## Metabolites identified in Fusarium culmorum monoculture on potato dextrose agar

Fusarium culmorum, a filamentous fungus that causes root rot and head blight in cereals, was grown alone on potato dextrose agar plates. Extracts were analysed by untargeted LC-MS/MS, and compounds were named by matching fragment spectra to public spectral libraries. This monoculture is the fungal reference for an interaction study with the bacterium Serratia plymuthica, a known antagonist of fungal plant pathogens.

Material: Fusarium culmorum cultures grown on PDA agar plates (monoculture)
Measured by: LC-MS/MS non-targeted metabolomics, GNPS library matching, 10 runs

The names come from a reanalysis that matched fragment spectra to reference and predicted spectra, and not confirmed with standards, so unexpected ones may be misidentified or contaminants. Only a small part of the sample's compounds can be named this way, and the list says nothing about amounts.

Dethiobiotin: identified in 7 of 10 runs; N-Acetyltryptophan: identified in 6 of 10 runs; Glycerophosphocholine: identified in 3 of 10 runs; N,N'-Diacetylcadaverine: identified in 3 of 10 runs; N-Acetyl-3-hydroxytyrosine: identified in 2 of 10 runs; N-Acetylglutamic acid: identified in 2 of 10 runs.

Several of the named compounds are N-acetylated amino acids or amines, including N-acetyltryptophan, N-acetylglutamic acid and N-acetyl-3-hydroxytyrosine. Dethiobiotin is the direct precursor of biotin. Library matching gives only a small, non-quantitative set of names, and compounds from the potato-based medium cannot be fully excluded.